== Rattus norvegicus Ankrd44 (Ankyrin repeat domain 44) ==

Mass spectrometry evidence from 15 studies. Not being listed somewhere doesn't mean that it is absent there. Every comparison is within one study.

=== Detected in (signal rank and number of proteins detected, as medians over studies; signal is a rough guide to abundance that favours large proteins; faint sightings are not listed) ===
- NR8383 cells: no. 350 of 6000 (1 study)
- thymus: no. 640 of 3800 (1 study)
- INS-1 cells: no. 1700 of 5000 (1 study)
- INS-1E cells: no. 2800 of 10000 (1 study)
- lung: no. 3100 of 7600 (2 studies, 3000 to 3200)
- oligodendrocyte precursor cells: no. 2100 of 3400 (1 study)
- spinal cord: no. 3200 of 6700 (2 studies, 1800 to 4700)
- kidney: no. 3700 of 7600 (2 studies, 3000 to 4300)
- liver: no. 3300 of 5900 (2 studies, 3200 to 3400)
- glomerulus: no. 3500 of 6200 (1 study)
- neurointermediate lobe of pituitary: no. 3800 of 7000 (1 study)
- primitive heart tube: no. 4100 of 7100 (1 study)
- kidney tubules: no. 3900 of 5900 (1 study)

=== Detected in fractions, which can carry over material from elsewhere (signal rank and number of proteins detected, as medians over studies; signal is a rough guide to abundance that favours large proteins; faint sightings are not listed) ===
- INS-1E cells, cytoplasm: no. 1400 of 6800 (1 study)

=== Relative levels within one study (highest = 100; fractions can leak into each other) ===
- fractions of INS-1E cells: cytoplasm 100, whole 37, nucleus 8, membranes 6

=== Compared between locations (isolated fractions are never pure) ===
- Rattus norvegicus INS-1E cells; cytoplasm vs total lysate: 2.1x higher (n=3)
- Rattus norvegicus INS-1E cells; membrane fraction vs total lysate: 7.9x lower (n=3)
- Rattus norvegicus INS-1E cells; nucleus vs total lysate: 4.6x lower (n=3)